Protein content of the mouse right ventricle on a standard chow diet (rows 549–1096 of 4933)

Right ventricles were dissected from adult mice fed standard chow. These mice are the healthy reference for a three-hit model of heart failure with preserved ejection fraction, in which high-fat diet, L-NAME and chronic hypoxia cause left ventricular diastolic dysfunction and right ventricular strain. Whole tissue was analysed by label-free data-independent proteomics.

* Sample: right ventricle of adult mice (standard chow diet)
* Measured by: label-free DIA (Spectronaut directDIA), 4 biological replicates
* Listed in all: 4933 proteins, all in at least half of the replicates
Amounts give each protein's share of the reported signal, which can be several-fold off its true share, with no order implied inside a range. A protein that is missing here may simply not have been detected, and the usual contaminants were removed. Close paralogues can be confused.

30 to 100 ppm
* Abcb8 [Q9CXJ4]
* Abhd11 [Q8K4F5]
* Ablim1 [E9Q9C1]
* Abracl [Q4KML4]
* Acacb [E9Q4Z2]
* Acot9 [Q9R0X4]
* Acp1 [Q9D358]
* Acp6 [Q8BP40]
* Acsf2 [Q8VCW8]
* Actg2 [A0A0U1RQ96]
* Actr1a [P61164]
* Actr1b [Q8R5C5]
* Actr2 [P61161]
* Acyp1 [P56376]
* Adh1 [P00329]
* Adk [P55264]
* Adsl [P54822]
* Adss1 [P28650]
* Afg1l [Q3V384]
* Afg3l1 [Q920A7]
* Agk [Q9ESW4]
* Agl [F8VPN4]
* Ago3 [Q8CJF9]
* Agpat3 [Q9D517]
* Ahcy [P50247]
* Aimp1 [P31230]
* Ak2 [Q9WTP6]
* Akap1 [O08715]
* Akr1a1 [Q9JII6]
* Aldob [Q91Y97]
* Amacr [O09174]
* Anp32a [O35381]
* Anp32b [Q9EST5]
* Anxa1 [P10107]
* Anxa11 [P97384]
* Anxa3 [O35639]
* Anxa4 [P97429]
* Anxa7 [Q07076]
* Apoa2 [P09813]
* Apoa4 [P06728]
* Apoh [Q01339]
* Apool [Q78IK4]
* Arf3/Arf1 [P61205]
* Arhgef2 [Q60875]
* Arl6ip5 [Q8R5J9]
* Arl8a [Q8VEH3]
* Arpc3 [Q9JM76]
* Arpc4 [P59999]
* Art3 [Q8R2G4]
* Asph [Q8BSY0]
* Asrgl1 [Q8C0M9]
* Atad3a [Q925I1]
* Atox1 [O08997]
* Atp1b3 [P97370]
* Atpaf1 [Q811I0]
* Atpaf2 [Q91YY4]
* Banf1 [O54962]
* Bckdk [O55028]
* Bgn [P28653]
* Bola3 [Q8CEI1]
* Bri3bp [Q8BXV2]
* Btf3l4 [Q9CQH7]
* Bzw2 [Q91VK1]
* C3 [P01027]
* Ca1 [P13634]
* Ca4 [Q64444]
* Cald1 [E9QA15]
* Calr [P14211]
* Camk2d [A0A0G2JGS4]
* Cap2 [Q9CYT6]
* Capn2 [O08529]
* Cav3 [P51637]
* Cavin4 [A2AMM0]
* Cbr1 [P48758]
* Ccdc90b [Q8C3X2]
* Cct4 [P80315]
* Cct7 [P80313]
* Cd99 [Q8VCN6]
* Cdc42 [P60766]
* CEFIP [D3Z1D3]
* Ces1d [Q8VCT4]
* Chchd10 [Q7TNL9]
* Chchd7 [Q8K2Q5]
* Cisd2 [Q9CQB5]
* Cisd3 [B1AR13]
* Ckb [Q04447]
* Clic1 [Q9Z1Q5]
* Clic4 [Q9QYB1]
* Clpp [O88696]
* Cltc [Q68FD5]
* Clu [Q06890]
* Cluh [A0A0R4J140]
* Cmbl [Q8R1G2]
* Cmc1 [Q9CPZ8]
* Cmc2 [Q8K199]
* Cmpk1 [Q9DBP5]
* Cndp2 [Q9D1A2]
* Col5a1 [O88207]
* Col5a2 [Q3U962]
* Col6a6 [Q8C6K9]
* Coq6 [Q8R1S0]
* Coq8a [Q60936]
* Cpox [P36552]
* Cpt1a [P97742]
* Crip1 [P63254]
* Csrp1 [P97315]
* Ctnna1 [P26231]
* Ctnna3 [Q65CL1]
* Ctnnb1 [Q02248]
* Dag1 [Q62165]
* Dars1 [Q922B2]
* Dctn2 [Q99KJ8]
* Ddah2 [Q99LD8]
* Ddx39a [Q8VDW0]
* Ddx3x [Q62167]
* Denr [Q9CQJ6]
* Dlg1 [Q811D0]
* Dmac2l [Q9CRA7]
* Dmd [P11531]
* Dnaja3 [Q99M87]
* Dnajc19 [Q9CQV7]
* Dnajc30 [P59041]
* Dpysl3 [E9PWE8]
* Dsc2 [P55292]
* Dsg2 [O55111]
* Dst [S4R1P5]
* Dtna [A0A1Y7VJN9]
* Dync1h1 [Q9JHU4]
* Dync1i2 [O88487]
* Dync1li1 [Q8R1Q8]
* Dynlrb1 [P62627]
* Echdc2 [Q3TLP5]
* Echdc3 [Q9D7J9]
* Ecsit [A0A0R4J174]
* Eef1a1 [P10126]
* Eef1b [O70251]
* Eef1d [Q80T06]
* Eif1 [P48024]
* Eif2s1 [Q6ZWX6]
* Eif3k [Q9DBZ5]
* Eif4b [Q8BGD9]
* Eif4h [Q9WUK2]
* Eif5a [P63242]
* Eloc [A0A087WQE6]
* Eml2 [Q7TNG5]
* Eno2 [P17183]
* Eprs1 [Q8CGC7]
* Erh [P84089]
* Esd [Q9R0P3]
* Etfrf1 [Q91V16]
* Ethe1 [Q9DCM0]
* F13a1 [Q8BH61]
* Fabp5 [Q05816]
* Fam136a [Q9CR98]
* Fam210a [Q8BGY7]
* Fblim1 [Q71FD7]
* Fbln5 [Q9WVH9]
* Fbp2 [P70695]
* Fdx1 [P46656]
* Fermt2 [Q8CIB5]
* Fhl1 [A2AEX8]
* Fignl1 [Q8BPY9]
* Fis1 [Q9CQ92]
* Fkbp4 [P30416]
* Flna [Q8BTM8]
* Ftl1 [Q9CPX4]
* Fus [P56959]
* Fxn [O35943]
* G3bp2 [P97379]
* Gart [Q64737]
* Gbe1 [Q9D6Y9]
* Gc [P21614]
* Gcsh [Q91WK5]
* Gdi1 [P50396]
* Gdi2 [Q61598]
* Gfm1 [Q8K0D5]
* Ghitm [Q91VC9]
* Gk [Q64516]
* Glod4 [Q9CPV4]
* Glrx [Q9QUH0]
* Glrx5 [Q80Y14]
* Glud1 [P26443]
* Gm49804 [A0A3B2W864]
* Gm56451 [A0A338P6I9]
* Gmpr [Q9DCZ1]
* Gnas [P63094]
* Gpc1 [Q9QZF2]
* Gpd1 [P13707]
* Gpd1l [Q3ULJ0]
* Gpt [Q8QZR5]
* Gpx1 [P11352]
* Gpx3 [P46412]
* Gpx4 [O70325]
* Grhpr [Q91Z53]
* Gsn [P13020]
* Gstm5 [P48774]
* Gstz1 [Q9WVL0]
* Gyg1 [Q9R062]
* Gys1 [Q9Z1E4]
* H2az1/H2az2 [P0C0S6]
* Hagh [Q99KB8]
* Hax1 [O35387]
* Hccs [P53702]
* Hdgf [A0AA74KSY4]
* Hgs [Q99LI8]
* Higd1a [Q9JLR9]
* Hmgb1 [P63158]
* Hmgcl [P38060]
* Hnrnpa3 [Q8BG05]
* Hnrnpab [Q99020]
* Hnrnpc [Q9Z204]
* Hnrnpd [Q60668]
* Hnrnpr [Q8VHM5]
* Hopx [Q8R1H0]
* Hp1bp3 [Q3TEA8]
* Hrg [Q9ESB3]
* Hscb [A0A0R4J0T0]
* Hsd17b4 [P51660]
* Hsp90aa1 [P07901]
* Hspb2 [Q99PR8]
* Hspb7 [P35385]
* Hsph1 [Q61699]
* Htra2 [Q9JIY5]
* Iars1 [Q8BU30]
* Iars2 [Q8BIJ6]
* Iba57 [Q8CAK1]
* Ighg2c [A0A0A6YY53]
* Igkc [P01837]
* Ilk [O55222]
* Impa1 [Q924B0]
* Isca2 [Q9DCB8]
* Isoc1 [Q91V64]
* Itga7 [Q61738]
* Itgb1 [P09055]
* Itpa [Q9D892]
* Jup [Q02257]
* Kars1 [Q99MN1]
* Klhl41 [A2AUC9]
* Kng1 [O08677]
* Kng2 [Q6S9I0]
* L2hgdh [Q91YP0]
* Lamb2 [Q61292]
* Lamp2 [P17047]
* Lars2 [Q8VDC0]
* Lasp1 [Q61792]
* Lcp1 [Q61233]
* Letm1 [Q9Z2I0]
* Limch1 [Q3UH68]
* Lims1 [Q99JW4]
* Lman2 [Q9DBH5]
* Lmnb1 [P14733]
* Lmo7 [E9PYF4]
* Lnpep [Q8C129]
* Lonp1 [Q8CGK3]
* Lrrc39 [Q8BGI7]
* Lta4h [P24527]
* Luc7l [Q9CYI4]
* Lyrm7 [Q9DA03]
* Macroh2a2 [Q8CCK0]
* Map4 [P27546]
* Mapre2 [Q8R001]
* Mapt [A2A5Y6]
* Mcat [Q8R3F5]
* Mcee [Q9D1I5]
* Mcpt4 [Q3UN88]
* Me3 [Q8BMF3]
* Mecr [Q9DCS3]
* Mfn1 [Q811U4]
* Mgst1 [Q91VS7]
* Mgst3 [Q9CPU4]
* Mlip [Q5FW52]
* Mlycd [Q99J39]
* Mmab [Q9D273]
* Mmut [P16332]
* Mrpl11 [Q9CQF0]
* Mrpl23 [O35972]
* Mrpl3 [Q99N95]
* Mrpl37 [Q921S7]
* Mrpl41 [Q9CQN7]
* Mrrf [Q9D6S7]
* Msn [P26041]
* Msra [Q9D6Y7]
* Msrb3 [A0A0R4J139]
* Mt-Cyb [P00158]
* Mtarc2 [Q922Q1]
* Mtch1 [Q791T5]
* Mtnd5 [P03921]
* Mtpn [P62774]
* Mtres1 [Q9CQF4]
* Mtx1 [A0A6I8MWZ8]
* Myh1 [Q5SX40]
* Myh10 [Q61879]
* Myl4 [Q9CZ19]
* Mylk [B1B1A8]
* Mylk3 [Q3UIZ8]
* Myo1c [Q9WTI7]
* Myzap [Q3UIJ9]
* Nap1l4 [Q78ZA7]
* Naxd [Q9CZ42]
* Ncl [P09405]
* Ndufaf2 [Q59J78]
* Ndufaf3 [Q9JKL4]
* Ndufaf4 [Q9D1H6]
* Nfs1 [Q9Z1J3]
* Nfu1 [Q9QZ23]
* Nid2 [O88322]
* Nit2 [Q9JHW2]
* Nmnat3 [Q99JR6]
* Nol3 [Q9D1X0]
* Nono [Q99K48]
* Npepps [Q11011]
* Nqo1 [Q64669]
* Nqo2 [Q9JI75]
* Nrdc [Q8BHG1]
* Nsfl1c [Q9CZ44]
* Nt5c3a [Q9D020]
* Nudt2 [P56380]
* Nutf2 [P61971]
* Obscn [A2AAJ9]
* Ociad1 [Q9CRD0]
* Ogn [Q62000]
* Osbp [Q3B7Z2]
* Oxnad1 [Q8VE38]
* Oxsr1 [Q6P9R2]
* P4hb [P09103]
* Pa2g4 [P50580]
* Pacsin2 [Q9WVE8]
* Pacsin3 [Q99JB8]
* Paics [Q9DCL9]
* Palld [Q9ET54]
* Palmd [A0A0R4J0J0]
* Pam16 [Q9CQV1]
* Papln [Q9EPX2]
* Pcbp1 [P60335]
* Pcca [Q91ZA3]
* Pcmt1 [P23506]
* Pcx [E9QPD7]
* Pdha2 [P35487]
* Pdhx [Q8BKZ9]
* Pdia3 [P27773]
* Pdia6 [Q3TML0]
* Pdk4 [O70571]
* Pdlim1 [O70400]
* Pdpr [Q7TSQ8]
* Perm1 [Q149B8]
* Pgd [Q9DCD0]
* Pgp [Q8CHP8]
* Phpt1 [Q9DAK9]
* Pi4ka [E9Q3L2]
* Pitrm1 [Q8K411]
* Plec [Q9QXS1]
* Plin4 [A0A571BEC9]
* Pmm2 [Q9Z2M7]
* Pmpca [Q9DC61]
* Popdc1 [Q9ES83]
* Ppa1 [Q9D819]
* Ppib [P24369]
* Ppif [Q99KR7]
* Ppm1a [P49443]
* Ppp1cb [P62141]
* Ppp1r3a [Q99MR9]
* Ppp1r7 [Q3UM45]
* Ppp2ca [P63330]
* Ppp2r1a [Q76MZ3]
* Prkacb [P68181]
* Prob1 [A0A087WR45]
* Prxl2a [Q9CYH2]
* Prxl2b [Q9DB60]
* Psma1 [Q9R1P4]
* Psma5 [Q9Z2U1]
* Psma7 [Q9Z2U0]
* Psmb1 [O09061]
* Psmb2 [Q9R1P3]
* Psmb6 [Q60692]
* Psmc1 [P62192]
* Psmc2 [P46471]
* Psmc3 [O88685]
* Psmc4 [P54775]
* Psmc6 [P62334]
* Psmd1 [Q3TXS7]
* Psmd11 [Q8BG32]
* Psmd13 [Q9WVJ2]
* Psmd3 [P14685]
* Psmd6 [Q99JI4]
* Psme4 [Q5SSW2]
* Ptpa [P58389]
* Ptrh2 [Q8R2Y8]
* Pura [P42669]
* Qars1 [Q8BML9]
* Qki [Q9QYS9]
* Rab10 [P61027]
* Rab11b [P46638]
* Rab14 [Q91V41]
* Rab7a [P51150]
* Rack1 [P68040]
* Rad23b [P54728]
* Rala [P63321]
* Ran [P62827]
* Rap1gds1 [E9Q912]
* Rbm38 [Q62176]
* Rbpms [Q9WVB0]
* Rhoa [Q9QUI0]
* Rhot1 [Q8BG51]
* Rmdn1 [Q9DCV4]
* Rnh1 [Q91VI7]
* Romo1 [P60603]
* Rpl10 [Q6ZWV3]
* Rpl10a [A0A3B2WBL1]
* Rpl11 [Q9CXW4]
* Rpl12 [P35979]
* Rpl13a [P19253]
* Rpl14 [Q9CR57]
* Rpl15 [Q9CZM2]
* Rpl17 [Q9CPR4]
* Rpl18a [P62717]
* Rpl21 [O09167]
* Rpl22 [P67984]
* Rpl23a [P62751]
* Rpl24 [Q8BP67]
* Rpl27 [P61358]
* Rpl28 [P41105]
* Rpl29 [P47915]
* Rpl3 [P27659]
* Rpl32 [P62911]
* Rpl34 [Q9D1R9]
* Rpl35 [Q6ZWV7]
* Rpl35a [O55142]
* Rpl4 [Q9D8E6]
* Rpl5 [P47962]
* Rpl8 [P62918]
* Rpl9 [P51410]
* Rplp0 [P14869]
* Rplp1 [P47955]
* Rps13 [P62301]
* Rps15 [P62843]
* Rps15a [P62245]
* Rps16 [P14131]
* Rps2 [P25444]
* Rps21 [Q9CQR2]
* Rps23 [P62267]
* Rps26 [P62855]
* Rps27 [Q6ZWU9]
* Rps27l [Q6ZWY3]
* Rras2 [P62071]
* Rtcb [Q99LF4]
* Rtn4 [Q99P72]
* Rtn4ip1 [Q924D0]
* S100a10 [P08207]
* S100a13 [P97352]
* S100a9 [P31725]
* Sacm1l [Q9EP69]
* Sar1a [Q99JZ4]
* Sar1b [Q9CQC9]
* Sco1 [Q5SUC9]
* Septin11 [Q8C1B7]
* Septin7 [E9Q1G8]
* Serpina1b [P22599]
* Serpina1e [Q00898]
* Serpina3m [Q03734]
* Sf3b2 [Q3UJB0]
* Sfpq [Q8VIJ6]
* Sh3bgr [Q9WUZ7]
* Shmt2 [Q9CZN7]
* Skp1 [Q9WTX5]
* Slc25a31 [Q3V132]
* Slc27a1 [Q60714]
* Slc44a2 [Q8BY89]
* Slc4a1 [P04919]
* Slc8a1 [G3X9J1]
* Slmap [Q3URD3]
* Smpx [Q9DC77]
* Sorbs2 [Q3UTJ2]
* Sord [Q64442]
* Speg [E9QQ25]
* Spryd4 [Q91WK1]
* Sri [Q6P069]
* Srsf1 [Q6PDM2]
* Srsf2 [Q62093]
* Srsf3 [P84104]
* Srsf7 [Q8BL97]
* Sspn [Q62147]
* St13 [Q99L47]
* Stom [P54116]
* Stoml2 [Q99JB2]
* Sumo2 [P61957]
* Suox [Q8R086]
* Synpo [Q8CC35]
* Synpo2 [Q91YE8]
* Taco1 [Q8K0Z7]
* Tagln [P37804]
* Taldo1 [Q93092]
* Tbrg4 [Q91YM4]
* Tfam [P40630]
* Tgfbi [P82198]
* Tha1 [Q6XPS7]
* Timm10 [P62073]
* Timm8a1 [Q9WVA2]
* Timm8b [P62077]
* Timmdc1 [Q8BUY5]
* Tinagl1 [Q99JR5]
* Tln1 [P26039]
* Tln2 [A0A1L1SQ51]
* Tmed10 [Q9D1D4]
* Tmem109 [Q3UBX0]
* Tmem11 [Q8BK08]
* Tmem126a [Q9D8Y1]
* Tmem143 [Q8VD26]
* Tmem160 [Q9D938]
* Tmem205 [Q91XE8]
* Tmod1 [P49813]
* Tmpo [Q61029]
* Tmsb10 [Q6ZWY8]
* Tmx1 [Q8VBT0]
* Tom1 [O88746]
* Tomm22 [Q9CPQ3]
* Tomm40 [Q9QYA2]
* Tomm5 [B1AXP6]
* Tomm6 [Q9CQN3]
* Tpm2 [A2AIM4]
* Tpm3 [E9Q7Q3]
* Tpm4 [Q6IRU2]
* Tpp1 [O89023]
* Trdn [E9Q9K5]
* Tst [P52196]
* Ttc38 [A3KMP2]
* Ttr [P07309]
* Tuba8 [Q9JJZ2]
* Txlnb [Q8VBT1]
* Txn2 [P97493]
* Txndc17 [Q9CQM5]
* Ube2k [P61087]
* Ube2l3 [P68037]
* Ube2m [P61082]
* Uchl3 [Q9JKB1]
* Ufm1 [P61961]
* Unc45b [Q8CGY6]
* Uqcc2 [Q9CQY6]
* Uqcc4 [Q6RUT7]
* Usp14 [Q9JMA1]
* Vamp2 [P63044]
* Vat1 [Q62465]
* Vps26a [P40336]
* Vwa8 [Q8CC88]
* Wars1 [P32921]
* Xdh [Q00519]
* Xirp1 [A0A571BDS0]
* Ywhah [P68510]
* Ywhaq [P68254]